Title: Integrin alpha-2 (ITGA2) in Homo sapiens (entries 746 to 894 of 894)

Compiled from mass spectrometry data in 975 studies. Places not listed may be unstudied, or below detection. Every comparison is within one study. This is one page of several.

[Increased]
Nutlin-3a (24 h) vs DMSO, in parental cells — human U2OS osteosarcoma cells — 2.6× (n=10)
Nutlin-3a (24 h) vs DMSO, in RFX7 knock-out cells — human U2OS osteosarcoma cells — 2.9× (n=10)
CPSF6 knockdown vs non-silencing control, both at 37 °C — human U-2 OS osteosarcoma cells — 1.7× (n=4)
CPSF6 knockdown vs non-silencing control, both at 32 °C — human U-2 OS osteosarcoma cells — 1.7× (n=4)
CPSF6 knockdown vs non-silencing control, both at 39 °C — human U-2 OS osteosarcoma cells — 1.8× (n=4)
1 mM glyoxal (48 h) vs untreated — primary human umbilical vein endothelial cells (HUVEC) — 1.6× (n=4)
reconditioning with whole blood vs decellularized — tissue-engineered human veins — 1.8× (n=15)
100 mM ethanol for 48 h vs untreated — human VL-17A cells (HepG2 derivative overexpressing alcohol dehydrogenase and CYP2E1) — 1.9× (n=5)
miR-141 overexpression vs scrambled control — human WPMY-1 prostate stromal cells — 2.2× (n=3)

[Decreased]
22Rv1 prostate cancer cells vs benign RWPE-1 cells, both in MEM — human 22Rv1 prostate cancer cells vs human RWPE-1 benign prostate epithelial cells — 2.2× (n=3)
ITM2B knockdown vs control — migrasomes purified from human 786-O renal carcinoma cells — 1.7× (n=3)
ulcerative colitis affected area vs control — ascending colon biopsies from pediatric patients — 2× (n=30)
osteogenic induction for 14 days vs growth medium (day 0), mock control cells — human ASC/TERT1 adipose-derived mesenchymal stem cells carrying an empty vector — 5.1× (n=3)
osteogenic induction for 14 days vs growth medium (day 0), control shRNA cells — human ASC/TERT1 adipose-derived mesenchymal stem cells carrying a control shRNA vector — 4.1× (n=3)
biliary atresia vs healthy controls — blood plasma of infants — 2.7× (n=9)
COVID-19 patients vs healthy controls — high-abundance-protein-depleted serum from adult humans — 1.4× (n=7)
12 months of age vs 3 months of age — serum from infants in a mother-infant cohort — 2.2× (n=22)
adipogenic differentiation (14 days) vs undifferentiated — human bone marrow-derived mesenchymal stromal cells expanded in culture — 2.7× (n=5)
DZNep vs vehicle, SARS-CoV-2 infected — primary normal human bronchial epithelial cells (NHBE) grown in culture — 1.5× (n=6)
BT-549 triple-negative breast cancer cells vs non-tumorigenic MCF-10A cells — human BT-549 breast cancer cells vs human MCF-10A breast epithelial cells — 11× (n=9)
hESC-macrophage engraftment vs no macrophages, day 14 — engineered cardiac microtissues from human embryonic stem cell-derived cardiomyocytes and fibroblasts — 3.8× (n=9)
wild-type anastellin (30 µM, 24 h) vs untreated — conditioned basal media from primary human coronary artery smooth muscle cells — 2× (n=3)
L37AY40A mutant anastellin (30 µM, 24 h) vs untreated — conditioned basal media from primary human coronary artery smooth muscle cells — 1.9× (n=3)
embryoid bodies vs iPSCs — embryoid bodies differentiated from human hi12 iPSCs vs human hi12 induced pluripotent stem cells — 1.3× (n=3)
toxic epidermal necrolysis vs healthy skin — pan-cytokeratin-positive keratinocytes laser-microdissected from FFPE skin biopsies of people — 1.7× (n=5)
Barrett's esophagus vs normal esophagus — esophageal biopsies from humans — 7.8× (n=5)
gefitinib-resistant HCC827/GR vs parental HCC827 — human HCC827 lung adenocarcinoma cells — 6.7× (n=3)
indisulam (24 h) vs DMSO — human HCT116 cells — 1.9× (n=6)
CSC-enriched spheroids in serum-free 3D culture vs adherent parental cells in serum-containing medium — human HCT116 colorectal cancer cells — 1.5× (n=3)
testosterone, follistatin and myokine cocktail combined vs untreated — human embryonic stem cell-derived skeletal muscle myotubes (GENEA016 line) differentiated in culture — 2.2× (n=3)
follistatin vs untreated — human embryonic stem cell-derived skeletal muscle myotubes (GENEA016 line) differentiated in culture — 1.9× (n=3)
CD44 siRNA knockdown vs control — human Hs578T breast cancer cells — 1.4× (n=3)
NCGC-6782 (1 µM, 24 h) vs DMSO — human HT-1080 cells — 1.7× (n=4)
PRDX6 siRNA vs non-targeting siRNA, in senescent cells — ionizing radiation-induced senescent human hTERT RPE-1 cells — 2.1× (n=8)
day 1 vs day 0 of neuronal differentiation — H9 human embryonic stem cells differentiating into induced neurons by NGN2 induction — 1.5× (n=2)
day 2 vs day 0 of neuronal differentiation — H9 human embryonic stem cells differentiating into induced neurons by NGN2 induction — 2.1× (n=2)
day 4 vs day 0 of neuronal differentiation — H9 human embryonic stem cells differentiating into induced neurons by NGN2 induction — 1.8× (n=2)
day 6 vs day 0 of neuronal differentiation — H9 human embryonic stem cells differentiating into induced neurons by NGN2 induction — 2.6× (n=2); this study has 3 more such comparisons
day 7 of neuronal induction vs undifferentiated iPSCs — human iPSC-derived cells carrying doxycycline-inducible NGN2, cultured feeder-free — quantified only in iPSC (n=3)
day 14 of neuronal induction vs undifferentiated iPSCs — human iPSC-derived cells carrying doxycycline-inducible NGN2, cultured feeder-free — 2.2× (n=3)
iPSC 201B7 vs parental dermal fibroblasts — human induced pluripotent stem cells 201B7 vs human dermal fibroblasts HDF1388 in culture — 15× (n=3)
lesional vs non-lesional skin of psoriasis patients — laser-microdissected inner epidermis (excluding stratum corneum) of human skin biopsies — 1.9× (n=8)
day 3 of neuronal differentiation vs undifferentiated iPSCs — human KOLF2.1J iPSCs differentiated into neurons in culture — 3.3× (n=5)
day 7 of neuronal differentiation vs undifferentiated iPSCs — human KOLF2.1J iPSCs differentiated into neurons in culture — 3.5× (n=5)
day 10 of neuronal differentiation vs undifferentiated iPSCs — human KOLF2.1J iPSCs differentiated into neurons in culture — 13× (n=5)
day 4 of differentiation vs day 0 iPSCs — human Ff-I01 iPSCs differentiated into hepatocyte-like cells in 2D culture — 3.1× (n=2)
day 7 of differentiation vs day 0 iPSCs — human Ff-I01 iPSCs differentiated into hepatocyte-like cells in 2D culture — 2.1× (n=3)
day 9 of differentiation vs day 0 iPSCs — human Ff-I01 iPSCs differentiated into hepatocyte-like cells in 2D culture — 2.1× (n=3)
day 11 of differentiation vs day 0 iPSCs — human Ff-I01 iPSCs differentiated into hepatocyte-like cells in 2D culture — 2.7× (n=3)
day 13 of differentiation vs day 0 iPSCs — human Ff-I01 iPSCs differentiated into hepatocyte-like cells in 2D culture — 2.8× (n=3)
apical-out suspension culture vs Matrigel culture, both in differentiation medium for 6 days — human jejunal enteroids derived from adult stem cells — 2× (n=4)
hepatocellular carcinoma vs intrahepatic cholangiocarcinoma on normal liver — fresh-frozen tumour tissue from patients with liver or bile duct cancers — 3.9× (n=6)
LNCaP prostate cancer cells vs benign RWPE-1 cells, both in MEM — human LNCaP prostate cancer cells vs human RWPE-1 benign prostate epithelial cells — 1.8× (n=3)
10 nM R1881 vs ethanol vehicle — human LNCaP cells grown in charcoal-stripped serum medium — 1.9× (n=3)
large cell neuroendocrine carcinoma vs adenocarcinoma — early-stage non-small cell lung cancer tumours — 1.4× (n=10)
long-term estrogen-deprived (LTED) vs parental, both serum-starved and unstimulated — human MCF7 breast cancer cells — 8.4× (n=3)
tamoxifen-resistant (TAMR) vs parental, both serum-starved and unstimulated — human MCF7 breast cancer cells — 5.8× (n=3)
long-term estrogen-deprived (LTED) cells in their own estrogen-free medium vs parental cells in normal medium — human MCF7 breast cancer cells — 6.6× (n=3)
tamoxifen-resistant (TAMR) cells with 4-hydroxytamoxifen vs parental cells in normal medium — human MCF7 breast cancer cells — 4.7× (n=3)
long-term estrogen deprivation vs parental regular medium — human MCF7 breast cancer cells — 8.6× (n=3)
radioresistant OE33R vs parental radiosensitive OE33P — human OE33 oesophageal adenocarcinoma cells — 1.8× (n=4)
RMC-7977 (168 h) vs DMSO — human PANC-1 pancreatic cancer cells — 2.4× (n=3)
day 18 vs day 0 of neuronal induction, 2D culture — human ReNcell neural stem cells differentiated into neurons — 2.2× (n=2)
palbociclib alone (enlarged) vs palbociclib plus Torin1 for 6 days — human RPE1 cells arrested in G1 with palbociclib — 1.8× (n=3)
KSFM vs MEM culture medium in RWPE-1 cells — human RWPE-1 benign prostate epithelial cells — 6.5× (n=3)
differentiated vs undifferentiated, wild type — human SH-SY5Y neuroblastoma cells — 3.6× (n=3)
MPP8 knockout vs non-targeting control — human SK-N-BE2 neuroblastoma cells expressing Cas9 — 1.5× (n=3)
MZ1-resistant vs parental — human SUM159 breast cancer cells — 2.2× (n=4)
GPX1 shRNA knockdown vs non-targeting control shRNA — human T-5H-FC#1 myxoid liposarcoma model cells transduced with lentiviral shRNA, grown as adherent monolayer cultures — 1.6× (n=3)
day 90 vs day 60 — intact dorsal forebrain-enriched telencephalic organoids grown from human H9 embryonic stem cells — 1.3× (n=3)
32 °C vs 37 °C in non-silencing control cells — human U-2 OS osteosarcoma cells — 1.8× (n=4)
32 °C vs 37 °C in CPSF6 knockdown cells — human U-2 OS osteosarcoma cells — 1.8× (n=4)

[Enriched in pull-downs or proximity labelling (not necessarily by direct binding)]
CAR-BirA BioID vs control construct — streptavidin pull-downs from human 16HBE bronchial epithelial cells — 54× (n=4)
mycBirA*-Rab25 vs mycBirA* alone — streptavidin pull-downs from human A2780 ovarian cancer cells expressing mycBirA* — quantified only in Rab25 (n=4)
HA-calnexin pull-down vs HA tag alone, mock-infected — anti-HA pull-downs from human A549 cells constitutively expressing HA-tagged proteins — 26× (n=4)
CD9-TurboID vs cytosolic TurboID, 30 min biotin — streptavidin pull-downs of biotinylated proteins from CD9-knockout human A549 lung epithelial cells — 230× (n=3)
CD9-TurboID vs cytosolic TurboID, 60 min biotin — streptavidin pull-downs of biotinylated proteins from CD9-knockout human A549 lung epithelial cells — 870× (n=3)
CD9-TurboID vs cytosolic TurboID, 240 min biotin — streptavidin pull-downs of biotinylated proteins from CD9-knockout human A549 lung epithelial cells — 340× (n=3)
extracellular vesicles vs conditioned medium — extracellular vesicles from primary human adipose-derived stem/stromal cells cultured in serum-free medium vs conditioned medium of primary human adipose-derived stem/stromal cells cultured in serum-free medium — quantified only in ASC vesicles (n=3)
biotin-labelled surface pull-down vs no-biotin control — surface-biotinylated proteins from immortalized human astrocyte cell line — quantified only in Astro biotin (n=3)
anti-PD-L1 proximity biotinylation pull-down vs IgG1 isotype control — streptavidin pull-downs of surface proximity-biotinylated proteins from human BLM melanoma cells — 4.2× (n=3)
furan-biotin BF with NBS oxidation vs DMSO only — avidin pull-downs from cultured human epithelial cells surface-labelled on ice — quantified only in BF + NBS (n=3)
furan-biotin BF6 with NBS oxidation vs DMSO only — avidin pull-downs from cultured human epithelial cells surface-labelled on ice — quantified only in BF6 + NBS (n=3)
extracellular vesicles vs conditioned medium — extracellular vesicles from primary human dermal fibroblasts cultured in serum-free medium vs conditioned medium of primary human dermal fibroblasts cultured in serum-free medium — quantified only in DF vesicles (n=3)
V5-MOSPD2 pull-down vs untagged control pull-down — anti-V5 nanobody pull-downs from Toxoplasma gondii ME49-infected human foreskin fibroblasts — quantified only in V5-MOSPD2 bait (n=2)
AXL-BirA* with doxycycline and biotin vs biotin only — NeutrAvidin pull-downs from human H1299 cells carrying doxycycline-inducible AXL-BirA*-FLAG — quantified only in AXL BioID (n=3)
AXL-BirA* with doxycycline and biotin vs doxycycline only — NeutrAvidin pull-downs from human H1299 cells carrying doxycycline-inducible AXL-BirA*-FLAG — 9.2× (n=3)
Kir2.1 wild-type BioID vs transmembrane control BioID — BirA*-FLAG bait BioID streptavidin pull-downs from human Flp-In T-REx 293 cells — quantified only in Kir2.1 WT (n=3)
Kir2.1 Δ314-315 mutant BioID vs transmembrane control BioID — BirA*-FLAG bait BioID streptavidin pull-downs from human Flp-In T-REx 293 cells — quantified only in Kir2.1 mutant (n=3)
EPHB6-BirA*-FLAG pull-down vs YFP-BirA*-FLAG control — streptavidin pull-downs from human Flp-In T-REx HEK293 cells expressing BirA* fusion proteins, treated with tetracycline and biotin — quantified only in EPHB6 bait (n=3)
biotinylated glycoproteins vs non-biotinylated background, parental cells — cell surface of human 293T cells — 360× (n=4)
biotinylated glycoproteins vs non-biotinylated background, TECPR2 mutant cells — cell surface of human 293T cells — 390× (n=4)
PXN N-terminal proteoform pull-down vs eDHFR control — Virotrap particle anti-FLAG pull-downs from human HEK293T cells — quantified only in PXN proteoform (n=3)
EPHA2-BirA*-FLAG BioID vs YFP-BirA*-FLAG control — streptavidin pull-downs from human HEK293 T-REx cells expressing BirA*-FLAG fusions, induced with tetracycline and treated with biotin — quantified only in EPHA2 BioID (n=3)
3D spheroids (tumor-initiating cell enriched) vs 2D culture — human L3.6pl pancreatic cancer cells — 1.4× (n=2)
GFP-TSPN6 pull-down vs GFP alone — anti-GFP pull-downs from human MCF-7 cells overexpressing GFP-tagged proteins vs anti-GFP pull-downs from human MCF-7 cells overexpressing GFP — quantified only in GFP-TSPN6 (n=4)
TLR7 probe vs IgG control — streptavidin pull-downs of cell-surface proximity-labelled human MEL562 melanoma cells — 8.6× (n=3)
TYK2-TurboID vs TurboID-GFP-NES, no IFN-α2 — streptavidin pull-downs of biotinylated proteins from human MRC-5/hTERT lung fibroblasts expressing TurboID fusions — 52× (n=3)
TYK2-TurboID vs TurboID-GFP-NES, both with IFN-α2 for 20 min — streptavidin pull-downs of biotinylated proteins from human MRC-5/hTERT lung fibroblasts expressing TurboID fusions — 87× (n=3)
basolateral biotinylated pull-down vs non-biotinylated background — NeutrAvidin pull-downs from polarized human T84 cell monolayers on transwell inserts — 26× (n=4)
biotin-labelled surface pull-down vs no-biotin control — surface-biotinylated proteins from human U-87 MG glioblastoma cells — quantified only in U87 biotin (n=3)
surface-biotinylated capture vs control capture, hypoxia — streptavidin pull-downs from human U87MG glioma cells — quantified only in Surface hypoxia (n=3)
endocytosed biotinylated capture vs control capture, hypoxia — streptavidin pull-downs from human U87MG glioma cells — quantified only in Endocytosed hypoxia (n=3)

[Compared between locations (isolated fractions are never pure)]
density fraction 4 (endo-lysosomal-enriched EVs) vs fraction 1 (plasma membrane-enriched EVs) — extracellular vesicles isolated by density gradient from postmortem brain tissue of individuals with Alzheimer's disease — 1.6× lower (n=8)
density fraction 8 vs fraction 1 — extracellular vesicles isolated by density gradient from postmortem brain tissue of individuals with Alzheimer's disease — 2.5× lower (n=5)
P1 subpopulation vs unfractionated bulk sEVs — Homo sapiens cardiac progenitor cells extracellular vesicles — 2.8× higher (n=4)
P3 subpopulation vs unfractionated bulk sEVs — Homo sapiens cardiac progenitor cells extracellular vesicles — 1.8× lower (n=4)
P1 vs P2 subpopulation — small extracellular vesicles from human cardiac progenitor cell cultures, SEC-separated — 2.8× higher (n=4)
P3 vs P2 subpopulation — small extracellular vesicles from human cardiac progenitor cell cultures, SEC-separated — 2.1× lower (n=4)
cortical plate vs ventricular zone — microdissected layers of human developing neocortex — 6.1× lower (n=4, technical repeats)
cultured fibroblasts vs cultured keratinocytes — Homo sapiens — 3.8× lower (n=5)
exomeres vs extracellular vesicle pellet, 2D culture — conditioned medium of human DiFi colorectal cancer cells — quantified only in EV pellet 2D (n=3)
supermeres vs extracellular vesicle pellet, 2D culture — conditioned medium of human DiFi colorectal cancer cells — quantified only in EV pellet 2D (n=3)
supermeres vs extracellular vesicle pellet, 3D culture — conditioned medium of human DiFi colorectal cancer cells — quantified only in EV pellet 3D (n=3)
non-vesicular fraction vs small EVs — conditioned medium of human DiFi colorectal cancer cells grown in a 3D hollow-fiber bioreactor — quantified only in Small EVs (n=4)
embryonic stem cells vs foreskin fibroblasts — Homo sapiens — quantified only in Fibroblasts (n=3)
epithelium overlying fibroblastic foci vs IPF alveoli — laser-capture microdissected formalin-fixed lung tissue from humans — 3.2× higher (n=11)
fibroblasts vs embryonic stem cells — Homo sapiens — 1.7× higher (n=3)
fibroblasts vs iPSCs — Homo sapiens — 4.4× higher (n=3)
foreskin fibroblasts vs H9 embryonic stem cells — Homo sapiens — 3.8× higher (n=3)
foreskin fibroblasts vs HS980 embryonic stem cells — Homo sapiens — 4.5× higher (n=3)
nuclear vs cytoplasmic fraction, mock-infected — Homo sapiens foreskin fibroblasts — 3.4× lower (n=3)
plasma membrane vs crude membrane in HBMEC/ciB cells — Homo sapiens HBMEC/ciB cells — 1.8× higher (n=3)
plasma membrane vs crude membrane in hCMEC/D3 cells — Homo sapiens hCMEC/D3 cells — 1.9× higher (n=3)
immortalized HCMEC/D3 cells vs primary HBMVEC — Homo sapiens — 2.5× lower (n=3)
hepatic stellate cells vs hepatocytes — Homo sapiens — quantified only in Stellate cells (n=3)
HepG2 cells vs PH5CH hepatocytes — Homo sapiens — 11× higher (n=3)
HT-29 cells vs iPSCs — Homo sapiens — 5.6× higher (n=3)
HUVECs vs iPSCs — Homo sapiens — 24× higher (n=3)
100,000 g pellet vs 10,000 g pellet — extracellular vesicles from conditioned medium of human Jurkat cells — 3.3× higher (n=3)
KURAMOCHI vs CAOV3 cells — Homo sapiens — 2× lower (n=6)
CD44-negative GLAST-negative oligodendrocyte-like cells vs CD44-positive GLAST-positive astrocyte-like cells — sorted cells of the IDH1-mutant astrocytoma-derived line LGG275 after growth factor withdrawal — 2.4× lower (n=3)
MDA-MB-231 exosomes vs MCF7 exosomes — Homo sapiens extracellular vesicles — 7.8× higher (n=4)
MoVes vs small EVs — extracellular vesicles from human MDA-MB-231 breast cancer cells — 2.3× higher (n=3)
extracellular vesicle fraction vs soluble factor fraction — serum-free conditioned medium of human MRC5 lung fibroblasts — 11× higher (n=5)
nucleus vs cytosol — human neural stem cells — 1.6× higher (n=4)
hSYN1::dTomato+ neurons vs SOX2::EGFP+ progenitors at day 40 — Homo sapiens — 2.7× lower (n=3)
hSYN1::dTomato+ neurons vs SOX2::EGFP+ progenitors at day 60 — Homo sapiens — 2.6× lower (n=3)
hSYN1::dTomato+ neurons vs SOX2::EGFP+ progenitors at day 90 — Homo sapiens — 1.9× lower (n=3)
RKO cells vs iPSCs — Homo sapiens — 2.6× higher (n=3)
RS4;11 B-ALL cells vs EBV B lymphoblastoid cells — Homo sapiens cell surface — 73× higher (n=3)
SCC-25 cells vs HSC-6 cells — Homo sapiens — 2.9× higher (n=3)
small extracellular vesicles vs cell lysate — human SW620 colorectal cancer cells — quantified only in SW620 sEV (n=3)
large extracellular vesicles vs cell lysate — human SW620 colorectal cancer cells — quantified only in SW620 lEV (n=3)
small membrane-bound remnants vs cell lysate — human SW620 colorectal cancer cells — quantified only in SW620 sMB-R (n=3)
extracellular vesicles vs whole cell lysate — Homo sapiens trophectoderm stem cells — 21× higher (n=6)
white matter vs cortex in control brain — laser-microdissected formalin-fixed post-mortem human brain tissue — 4× higher (n=3)

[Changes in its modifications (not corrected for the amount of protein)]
K261 acetylation (P17301): MS-275 (3 µM, 24 h) vs untreated — human HAP1 cells — 1.7× higher (n=3)
K261 acetylation (P17301): HDAC3 knockout with catalytically inactive HDAC3 vs wild type — human HAP1 cells — 1.4× lower (n=3)